**Inpp1 – Inositol polyphosphate 1-phosphatase, Mus musculus**

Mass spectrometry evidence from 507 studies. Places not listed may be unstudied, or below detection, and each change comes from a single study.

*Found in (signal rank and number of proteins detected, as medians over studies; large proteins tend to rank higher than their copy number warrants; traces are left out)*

* Hoxb8-derived neutrophils  rank 640 of 3900 (1 study)
* ventral tegmental area  rank 590 of 3200 (1 study)
* sperm  rank 710 of 4200 (3 studies, 690 to 1300)
* cortical thymic epithelial cells  rank 590 of 2900 (1 study)
* peripheral nerve  rank 640 of 2900 (1 study)
* frontal cortex  rank 910 of 5400 (2 studies, 800 to 1000)
* olfactory bulb  rank 780 of 3600 (3 studies, 780 to 1600)
* brain interstitial fluid  rank 300 of 510 (1 study)
* cortex  rank 890 of 4200 (3 studies, 690 to 1100)
* spleen T cells  rank 810 of 3300 (1 study)
* cerebellum  rank 870 of 3500 (12 studies, middle half 680 to 1200)
* sciatic nerve  rank 1100 of 5500 (6 studies, 580 to 1400)
* cultured hippocampal neurons  rank 990 of 4400 (1 study)
* nucleus pulposus  rank 990 of 4300 (1 study)
* prefrontal cortex  rank 1200 of 5600 (4 studies, 910 to 1500)
* neural retina  rank 1300 of 6200 (2 studies, 1200 to 1300)
* rod photoreceptors  rank 530 of 1100 (1 study)
* midbrain  rank 1200 of 5100 (1 study)
* forebrain  rank 1100 of 4700 (2 studies, 1000 to 1200)
* tear fluid  rank 600 of 1300 (2 studies, 190 to 1000)
* hippocampal CA pyramidal cell layer  rank 1000 of 3800 (1 study)
* kidney glomerulus  rank 1600 of 8800 (1 study)
* calvarial osteoblasts  rank 1200 of 4800 (1 study)
* lung neutrophils  rank 1100 of 4000 (2 studies, 900 to 1300)
* brainstem  rank 1200 of 5000 (2 studies, 940 to 1500)
* glomerular endothelial cells  rank 1100 of 4000 (1 study)
* brain  rank 1300 of 5000 (43 studies, middle half 1100 to 1800)
* natural killer cells  rank 1300 of 4600 (2 studies, 1000 to 1500)
* retina  rank 1000 of 3100 (15 studies, middle half 900 to 1200)
* dentate gyrus granule cell layer  rank 1200 of 3700 (1 study)
* spinal cord  rank 1100 of 3300 (5 studies, 940 to 1600)
* thalamus  rank 1400 of 5200 (2 studies, 920 to 1800)
* nucleus accumbens  rank 790 of 1700 (4 studies, 710 to 940)
* bEnd.3 cells  rank 1400 of 5300 (2 studies, 1400 to 1500)
* dentate gyrus  rank 1400 of 4700 (1 study)
* striatum  rank 1400 of 5400 (8 studies, middle half 1100 to 1900)
* corpus callosum  rank 1400 of 5100 (2 studies, 1300 to 1500)
* dorsal root ganglion  rank 1800 of 7900 (3 studies, 1100 to 1800)
* cerebral cortex  rank 1400 of 4500 (15 studies, middle half 1000 to 1700)
* hippocampus  rank 1300 of 4200 (43 studies, middle half 1000 to 1500)
* hypothalamus  rank 1300 of 3900 (9 studies, middle half 1000 to 1300)
* pancreas  rank 1700 of 7000 (3 studies, 1300 to 1900)
* hippocampal neurons  rank 1800 of 7300 (2 studies, 1500 to 2000)
* thymus  rank 1800 of 7800 (3 studies, 1600 to 2400)
* primary neurons  rank 2100 of 9200 (1 study)
* ventral mesencephalon  rank 830 of 1500 (1 study)
* heart left ventricle  rank 1500 of 4600 (4 studies, 1000 to 1800)
* muscle  rank 1300 of 3500 (1 study)
* skin fibroblasts  rank 1600 of 5400 (1 study)
* embryonic cerebral cortex  rank 1800 of 6200 (2 studies, 1400 to 2100)
* CD4+ T cells  rank 1700 of 6100 (9 studies, middle half 1000 to 2200)
* astrocytes  rank 1900 of 6800 (2 studies, 1600 to 2200)
* pericytes  rank 1700 of 5000 (1 study)
* synovial fluid  rank 1000 of 2000 (1 study)
* podocytes  rank 2000 of 7400 (1 study)
* brain endothelial cells  rank 1500 of 4300 (5 studies, 1200 to 1800)
* subcutaneous adipose tissue  rank 1900 of 6200 (2 studies, 1600 to 2100)
* fetal liver HSPCs  rank 1400 of 3800 (1 study)
* liver endothelial cells  rank 1500 of 4100 (1 study)
* bone marrow  rank 2100 of 7600 (2 studies, 1700 to 2500)
* Purkinje cells  rank 1200 of 2600 (1 study)
* cortical cultures  rank 1600 of 4200 (1 study)
* soleus muscle  rank 1700 of 4500 (6 studies, 850 to 2300)
* medial forebrain bundle  rank 960 of 1500 (1 study)
* bone marrow neutrophils  rank 1600 of 4000 (3 studies, 1400 to 2200)
* caudate putamen  rank 960 of 1500 (1 study)
* splenic CD4+ T cells  rank 1000 of 1700 (1 study)
* liver sinusoidal endothelial cells  rank 2000 of 6500 (1 study)
* naive CD8+ T cells  rank 1700 of 4700 (2 studies, 1300 to 2200)
* naive CD4+ T cells  rank 1400 of 3100 (3 studies, 920 to 1900)
* subcutaneous white adipose tissue  rank 2000 of 6100 (3 studies, 2000 to 2600)
* colon  rank 2200 of 7500 (5 studies, 280 to 3600)
* visceral adipose tissue  rank 2100 of 6300 (2 studies, 2000 to 2100)
* lung fibroblasts  rank 2200 of 7100 (1 study)
* proximal colon  rank 2000 of 5900 (1 study)
* ML-1 cells  rank 2200 of 7000 (1 study)
* thoracic aorta  rank 2400 of 7900 (1 study)
* right atrium  rank 2000 of 5500 (2 studies, 1900 to 2100)
* cortical cultures (Mus musculus with Human alphaherpesvirus 1)  rank 1700 of 4100 (1 study)
* blood plasma  rank 1400 of 2400 (1 study)
* T cells  rank 2200 of 6100 (3 studies, 1200 to 3700)
* medial prefrontal cortex  rank 1400 of 2400 (1 study)
* brown adipose tissue  rank 1900 of 4700 (8 studies, middle half 1500 to 2100)
* left atrium  rank 2100 of 5300 (2 studies, 2000 to 2100)
* forearm bone  rank 2300 of 6400 (1 study)
* epididymal white adipose tissue  rank 2100 of 5500 (4 studies, 1900 to 2900)
* C2C12 cells  rank 2300 of 6100 (2 studies, 1900 to 2700)
* lung  rank 2300 of 6300 (14 studies, middle half 2000 to 3000)
* adipose tissue  rank 2400 of 6500 (1 study)
* pelvis  rank 2300 of 6100 (1 study)
* blood myeloid cells  rank 2300 of 6000 (1 study)
* femur  rank 2400 of 6200 (1 study)
* distal colon  rank 2300 of 6000 (1 study)
* embryonic fibroblasts  rank 2500 of 6800 (14 studies, middle half 2100 to 3300)
* B cells  rank 2500 of 6800 (2 studies, 2000 to 3000)
* activated splenocytes  rank 2100 of 5000 (1 study)
* motor cortex  rank 1400 of 2100 (1 study)
* mammary tumor cells  rank 1600 of 2700 (1 study)
* peritoneal macrophages  rank 2500 of 6800 (1 study)
* large intestine  rank 2600 of 7300 (1 study)
* bone marrow-derived macrophages  rank 2400 of 6300 (6 studies, 1800 to 2800)
* Hoxb8 progenitor cells  rank 2100 of 4800 (1 study)
* NIH-3T3 cells  rank 2300 of 5800 (4 studies, 1500 to 3600)
* cortico-hippocampal neurons  rank 1900 of 3800 (1 study)
* testis  rank 2500 of 6600 (6 studies, 170 to 4900)
* right ventricle  rank 2200 of 4900 (3 studies, 1800 to 2600)
* liver  rank 2300 of 5300 (67 studies, middle half 1800 to 2700)
* cerebrospinal fluid  rank 1500 of 2200 (1 study)
* preMegE bone marrow progenitors  rank 2100 of 4200 (1 study)
* spleen  rank 2500 of 6300 (10 studies, middle half 1900 to 3100)
* left ventricle  rank 2200 of 4900 (4 studies, 1600 to 2400)
* NCU10K cells  rank 1900 of 3600 (1 study)
* Hoxb8-derived macrophages  rank 2300 of 5100 (2 studies, 2200 to 2500)
* CD8+ T cells  rank 2700 of 6800 (10 studies, middle half 1500 to 3100)
* sublingual gland  rank 2000 of 3900 (1 study)
* pancreatic islets  rank 2500 of 5900 (5 studies, 1800 to 2800)
* heart  rank 2200 of 4400 (18 studies, middle half 1800 to 2500)
* calvaria  rank 2200 of 4600 (1 study)
* pre-B cells  rank 1800 of 3100 (1 study)
* cortical neurons  rank 2600 of 6000 (5 studies, 1400 to 3800)
* cortical neurons (Mus musculus with West Nile virus)  rank 2300 of 4800 (1 study)
* iKras PDAC cells  rank 2400 of 5100 (1 study)
* splenic red pulp macrophages  rank 2700 of 6400 (1 study)
* embryo head  rank 2900 of 7400 (1 study)
* cardiomyocytes  rank 2600 of 5800 (2 studies, 1900 to 3300)
* gonadal adipose tissue  rank 2700 of 6400 (1 study)
* aorta  rank 2400 of 4800 (1 study)
* CLU177 cells  rank 2200 of 4100 (1 study)
* blood progenitor cells  rank 3100 of 8300 (1 study)
* preosteoclasts  rank 2600 of 5600 (1 study)
* mixed forebrain culture  rank 2000 of 3300 (1 study)
* kidney  rank 2700 of 5900 (14 studies, middle half 2400 to 3400)
* ileum  rank 2800 of 6100 (1 study)
* forepaw  rank 2100 of 3500 (1 study)
* lymph node T cells  rank 3000 of 7000 (1 study)
* tenocytes  rank 2800 of 6200 (1 study)
* heart infarct border zone  rank 1900 of 2900 (1 study)
* glomeruli  rank 3500 of 9700 (1 study)
* primary myoblasts  rank 2800 of 6000 (1 study)
* jejunum  rank 3200 of 7600 (2 studies, 2700 to 3600)
* cultured microglia  rank 3100 of 7000 (1 study)
* circle of Willis  rank 2300 of 4000 (1 study)
* hepatocytes  rank 2800 of 5400 (2 studies, 1900 to 3600)
* colon (Mus musculus with Citrobacter rodentium)  rank 2600 of 4700 (1 study)
* Th17 cells  rank 2100 of 3100 (1 study)
* microglia  rank 3100 of 6700 (6 studies, 1500 to 3800)
* IMG microglial cells  rank 3400 of 8100 (1 study)
* B16 cells  rank 2900 of 5600 (1 study)
* LM3 cells  rank 2900 of 5800 (1 study)
* paw skin  rank 3200 of 6900 (2 studies, 2800 to 3600)
* diaphragm  rank 3000 of 6100 (1 study)
* Hepa 1-6 cells  rank 3100 of 6100 (2 studies, 2600 to 3500)
* activated B cells  rank 3500 of 7800 (2 studies, 2300 to 4700)
* skeletal muscle  rank 3200 of 6500 (3 studies, 1200 to 4500)
* forebrain excitatory neurons  rank 2700 of 4700 (1 study)
* RAW264.7 cells  rank 2800 of 4900 (1 study)
* colon epithelial cells  rank 3400 of 7300 (2 studies, 2900 to 3900)
* neuroblastoma tumor  rank 3600 of 8200 (2 studies, 2300 to 5000)
* spinal cord macrophages  rank 3700 of 8400 (1 study)
* kidney tubules  rank 3300 of 6600 (1 study)
* LLC cells  rank 3000 of 5500 (1 study)
* fibroblasts  rank 3700 of 7900 (1 study)
* submandibular gland  rank 2600 of 3900 (1 study)
* peritoneal exudate cells  rank 2900 of 4700 (1 study)
* spleen B cells  rank 3200 of 5900 (2 studies, 3000 to 3400)
* T-cell blasts  rank 2700 of 4100 (1 study)
* Ba/F3 cells  rank 3200 of 5700 (1 study)
* muscle stem cells  rank 3200 of 5900 (2 studies, 2400 to 4100)
* intestine  rank 3700 of 7600 (3 studies, 2600 to 3800)
* inhibitory forebrain neurons  rank 2600 of 3800 (1 study)
* lung tumor  rank 2900 of 4400 (1 study)
* γδT17 cells  rank 3400 of 6100 (1 study)
* preCFU-E bone marrow progenitors  rank 2900 of 4400 (1 study)
* immortalized macrophages  rank 3100 of 4900 (1 study)
* spinal cord stem cell cultures  rank 3100 of 4900 (1 study)
* mini-oocytes  rank 3400 of 6000 (1 study)
* hepatoma cells  rank 4100 of 8600 (1 study)
* cardiac outflow tract  rank 3500 of 6200 (1 study)
* ovary  rank 3700 of 6900 (2 studies, 3100 to 4300)
* gonadal white adipocytes  rank 4000 of 7600 (1 study)
* leukemia stem cells  rank 3600 of 6100 (2 studies, 2100 to 5000)
* stomach  rank 4000 of 7700 (3 studies, 3400 to 4300)
* round spermatids  rank 3600 of 6100 (2 studies, 2600 to 4600)
* B16-F10 cells  rank 4000 of 7400 (1 study)
* Th2 cells  rank 4100 of 7200 (2 studies, 3200 to 4900)
* cytotoxic T cells  rank 3900 of 6600 (5 studies, 3200 to 4100)
* bone marrow inflammatory monocytes  rank 4000 of 6700 (1 study)
* marginal zone B cells  rank 3400 of 4900 (1 study)
* splenic marginal zone B cells  rank 3400 of 4900 (1 study)
* spinal cord neural stem cells  rank 3600 of 5400 (1 study)
* small intestine  rank 3800 of 6000 (2 studies, 2900 to 4700)
* glomerulus  rank 3900 of 6100 (3 studies, 2500 to 4400)
* hippocampal graft (Homo sapiens with Mus musculus)  rank 4600 of 7600 (1 study)
* spermatogonia  rank 4500 of 7300 (1 study)
* mammary xenograft tumor (Homo sapiens with Mus musculus)  rank 4900 of 8100 (1 study)
* MutuDC cells  rank 4300 of 6400 (1 study)
* somites  rank 4900 of 7800 (1 study)
* posterior presomitic mesoderm  rank 4900 of 7800 (1 study)
* intestinal epithelial cells  rank 4800 of 7300 (1 study)
* anterior presomitic mesoderm  rank 5200 of 7800 (1 study)
* MIN6 cells  rank 5400 of 8300 (1 study)

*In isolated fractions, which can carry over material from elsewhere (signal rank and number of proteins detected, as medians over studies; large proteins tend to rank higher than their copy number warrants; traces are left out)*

* hippocampus, cytosol  rank 590 of 7800 (1 study)
* cerebral cortex, cytosol  rank 670 of 8200 (1 study)
* retina outer nuclear layer, outer nuclear layer  rank 550 of 3200 (1 study)
* brain microvessels, microvascular fragments  rank 950 of 9100 (1 study)
* retina photoreceptor segments, photoreceptor segments  rank 560 of 3000 (1 study)
* cortical neuron neurites, neurites  rank 810 of 4500 (1 study)
* brain, synaptic vesicles  rank 700 of 3100 (1 study)
* cerebral cortex, synaptosomes  rank 1300 of 8100 (1 study)
* hippocampus, synaptosomes  rank 1200 of 6600 (2 studies, 880 to 1500)
* bone marrow neutrophils, neutrophil extracellular traps  rank 1300 of 4600 (1 study)
* gastrocnemius muscle, soluble fraction  rank 1300 of 4300 (1 study)
* cortical neuron soma, soma  rank 1700 of 5800 (1 study)
* cerebral cortex, synaptoneurosomes  rank 2200 of 8600 (1 study)
* bone marrow, cytoplasm  rank 2200 of 8000 (1 study)

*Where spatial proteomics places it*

* cytoplasm  liver

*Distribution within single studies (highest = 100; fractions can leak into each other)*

* glomerular endothelial cells 100, mesangial cells 26, podocytes 13
* brain 100, liver 39, kidney 23
* cultured microglia 100, microglia 67
* brain 100, liver 43, kidney 27
* brain 100, large intestine 55, subcutaneous white adipose tissue 53, bone marrow 51, down to skeletal muscle 18
* sciatic nerve 100, dorsal spinal cord 67, dorsal root ganglion 44, paw skin 15
* fractions of neural stem cells: cytosol 100, whole 55, nucleus 26

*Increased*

* secreted proteins in concentrated culture supernatant of mouse 9091 pancreatic cancer cells; trametinib plus nintedanib (3 days) vs untreated: 1.9-fold (n=3)
* secreted proteins in concentrated culture supernatant of mouse 9091 pancreatic cancer cells; trametinib plus nintedanib (7 days) vs untreated: 1.8-fold (n=3)
* brain of C57BL/6J mice; 4 weeks vs 1 week of age: 1.6-fold (n=9)
* mouse embryonic stem cells (E14TG2a) differentiated towards epiblast-like cells; 72 h of epiblast-like cell induction vs untreated: 1.9-fold (n=4)
* neutrophils differentiated from mouse Hoxb8 cells for 4 days vs mouse Hoxb8 cell-derived progenitors, before differentiation; day 4 neutrophils vs day 0 progenitors, control cells: 5.6-fold (n=3)
* cultured mouse keratinocytes co-cultured with dermal fibroblasts; Foxn1 overexpression vs GFP control, both in hypoxia: 3.8-fold
* liver of mice; HPRT1 DsiRNA lipid nanoparticles vs no lipid nanoparticles, wild type: 1.6-fold (n=3)
* cytoplasmic fraction of livers from 3-month-old C57BL/6 mice; hepatocyte-specific Atg7 knockout vs control: 2.1-fold
* cytoplasmic fraction of livers from 3-month-old C57BL/6 mice; hepatocyte Atg7 knockout with p62 S351A vs control: 1.7-fold
* mouse macrophages in culture; Neisseria OMVs (50 µg/mL, 24 h) vs PBS: 1.6-fold (n=3)
* allograft tumors of mouse melanoma cells grown in C57BL/6 mice; Ndufs4 knockout vs non-targeting control: 1.7-fold (n=4)
* oocyte-like cells (mini-oocytes) induced in culture from mouse embryonic stem cells vs fully grown oocytes collected from ovaries of mice; 8F mini-oocytes (day 21) vs in vivo fully grown oocytes: 1.7-fold (n=3)
* mouse NIH-3T3 fibroblasts; valinomycin vs vehicle: 2.8-fold (n=3)
* primary hepatocytes isolated from liver of adult male C57BL/6NTac mice and 2D-cultured vs liver of adult male C57BL/6NTac mice; 24 h 2D culture of primary hepatocytes vs whole liver: 1.8-fold (n=8)
* RAW264.7-Dox-Cas9 mouse macrophage cells with Cas9 induced by doxycycline; LPS vs untreated, in ROSA control knockout cells: 1.5-fold (n=3)
* sorted male germ cells from mouse testis; zygotene vs leptotene spermatocytes: 2-fold (n=3)
* sorted male germ cells from mouse testis; early diplotene vs late pachytene spermatocytes: 2.4-fold (n=3)
* spleen of C57BL/6J mice; 4 weeks vs 1 week of age: 2.4-fold (n=10)

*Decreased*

* primary B cells from mouse lymph nodes, activated in culture; LPS + IL-4 stimulation vs naive: 2.6-fold (n=3)
* primary B cells from mouse lymph nodes; activated vs naive: 1.9-fold (n=3)
* B cells purified from lymph nodes of adult C57BL/6 mice; anti-CD40 + IL-4 (40 h) vs naive: 2.6-fold (n=3)
* mouse C3H10T1/2 cells; Acly shRNA knockdown vs control: 1.6-fold (n=3)
* primary CD4+ T cells from mice transduced with an empty vector; CD3/CD28 activation for 24 h vs non-stimulated, empty vector: 2-fold (n=4)
* primary CD4+ T cells from mice transduced with an empty vector; CD3/CD28 activation for 48 h vs non-stimulated, empty vector: 2.1-fold (n=4)
* CD8+ T cells from wild-type mice; CD3/CD28 stimulation for 48 h vs not stimulated, Foxk1 knockout: 3.7-fold (n=4)
* mouse embryonic fibroblasts and early iPSC colonies during reprogramming with Yamanaka factors; CYLD-deficient vs wild-type, day 3 of reprogramming: 1.8-fold (n=3)
* mouse embryonic fibroblasts and early iPSC colonies during reprogramming with Yamanaka factors; CYLD-deficient vs wild-type, day 4 of reprogramming: 1.8-fold (n=3)
* forepaws of mice; RDEB vs wild type, 3-4 weeks old: 2-fold (n=3)
* immortalized mouse macrophages (wild type); LPS (6 h) vs untreated: 2.3-fold (n=3)
* liver of mice; liver-specific Lonp1 knockout vs wild type: 2.1-fold (n=3)
* cytoplasmic fraction of livers from 3-month-old C57BL/6 mice; p62 T352A knock-in vs p62 wild type, both with hepatocyte Atg7 knockout: 1.8-fold
* naive CD4+ T cells purified from spleens of mice; 24 h activation with anti-CD3/CD28 vs resting, young mice: 2.4-fold (n=3)
* sorted male germ cells from mouse testis; early pachytene vs zygotene spermatocytes: 1.6-fold (n=3)
* flow-sorted splenic CD4+ T cells from Plasmodium chabaudi-infected mice at day 6 of infection; activated (CD11a-positive) vs control (CD11a-negative) CD4+ T cells, in P2rx7 knockout mice: 1.6-fold (n=3)
* testes of adult mice; Mov10l1 conditional knockout vs littermate control: 4.9-fold (n=5)

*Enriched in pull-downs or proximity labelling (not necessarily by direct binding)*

* streptavidin pull-downs from cortex of adult mice; Camk2a-TurboID neuron pull-down vs no-TurboID control pull-down: 4.3-fold (n=3)
* streptavidin pull-downs from L3-L5 dorsal root ganglia of adult mice fed biotin water; Advillin-Cre TurboID vs Cre-negative control, both given biotin water: 4.6-fold (n=8)

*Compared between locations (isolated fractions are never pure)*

* extracellular vesicles from mouse 4T1 breast cancer cells; MoVes vs large EVs: 1.7-fold lower (n=3)
* Mus musculus; brain capillary fraction vs whole brain lysate: 4.6-fold lower (n=4)
* Mus musculus; cerebellum vs frontal cortex: 1.6-fold higher (n=8)
* Mus musculus; cTECs vs mTECs: 1.3-fold higher (n=3)
* Mus musculus; dorsal spinal cord vs dorsal root ganglia: 1.5-fold higher (n=6)
* Mus musculus; kidney vs brain: 4.4-fold lower (n=2)
* Mus musculus; kidney vs brain: 3.8-fold lower (n=2)
* Mus musculus nuclear extract; kidney vs liver, ZT10: 2.4-fold lower (n=3)
* Mus musculus; liver vs brain: 2.6-fold lower (n=2)
* Mus musculus; liver vs brain: 2.3-fold lower (n=2)
* Mus musculus nuclear extract; lung vs liver, ZT7: 1.8-fold higher (n=3)
* Mus musculus nuclear extract; lung vs liver, ZT10: 1.6-fold lower (n=3)
* Mus musculus; mesangial cells vs endothelial cells: 3.2-fold lower (n=5)
* mouse neural stem cells; nucleus vs cytosol: 3.8-fold lower (n=4)
* Mus musculus; pDC vs cDC1: 1.8-fold lower (n=4)
* Mus musculus; podocytes vs endothelial cells: 7.5-fold lower (n=5)
* Mus musculus; preCFU-E vs preMegE, both wild type: 2.1-fold lower (n=3)